**Mus musculus Oas1c Inactive 2'-5' oligoadenylate synthetase 1C**

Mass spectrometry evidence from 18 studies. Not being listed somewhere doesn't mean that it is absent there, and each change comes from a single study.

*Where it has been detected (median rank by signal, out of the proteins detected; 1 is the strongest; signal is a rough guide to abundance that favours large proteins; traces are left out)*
  germinal vesicle oocytes | rank 56 of 3800 (2 studies, 43 to 69)
  1-cell embryo | rank 43 of 2000 (2 studies, 38 to 48)
  metaphase II oocytes | rank 40 of 1600 (1 study)
  MII oocytes | rank 64 of 3800 (4 studies, 32 to 190)
  2-cell embryo | rank 47 of 1800 (2 studies, 46 to 48)
  4-cell embryo | rank 56 of 1700 (4 studies, 45 to 260)
  8-cell embryo | rank 72 of 1900 (4 studies, 42 to 370)
  morula | rank 72 of 1600 (3 studies, 70 to 480)
  late 1-cell embryo | rank 160 of 5200 (2 studies, 100 to 220)
  oocytes | rank 110 of 2000 (8 studies, middle half 69 to 320)
  late 2-cell embryo | rank 190 of 5200 (2 studies, 120 to 260)
  blastocyst | rank 540 of 4200 (3 studies, 190 to 2400)
  full-grown oocytes | rank 480 of 3200 (2 studies, 57 to 900)
  oocytes and preimplantation embryos | rank 570 of 2600 (1 study)
  ovary | rank 3100 of 7900 (1 study)
  mini-oocytes | rank 3300 of 6000 (1 study)

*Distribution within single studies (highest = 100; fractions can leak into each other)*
  1-cell embryo 100, metaphase II oocytes 91, germinal vesicle oocytes 89, 2-cell embryo 81, down to blastocyst 19
  MII oocytes 100, late 1-cell embryo 84, 4-cell embryo 81, late 2-cell embryo 73, down to blastocyst 7

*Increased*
  postnatal day 5 vs day 2 — oocytes isolated from mouse ovaries — 7.9-fold (n=6)
  postnatal day 15 vs day 10 — oocytes isolated from mouse ovaries — 2.9-fold (n=6)

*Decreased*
  8-cell embryo vs 4-cell embryo — mouse oocytes and preimplantation embryos — 1.5-fold (n=3)
  blastocyst vs full-grown oocyte — blastocysts from C57BL/6J female x PWK/PhJ male mice, cultured in vitro from 8-cell embryos vs full-grown oocytes of C57BL/6J female mice — 11-fold (n=2)
  4F mini-oocytes (day 21) vs in vivo fully grown oocytes — oocyte-like cells (mini-oocytes) induced in culture from mouse embryonic stem cells vs fully grown oocytes collected from ovaries of mice — 12-fold (n=3)
  8F mini-oocytes (day 21) vs in vivo fully grown oocytes — oocyte-like cells (mini-oocytes) induced in culture from mouse embryonic stem cells vs fully grown oocytes collected from ovaries of mice — 13-fold (n=3)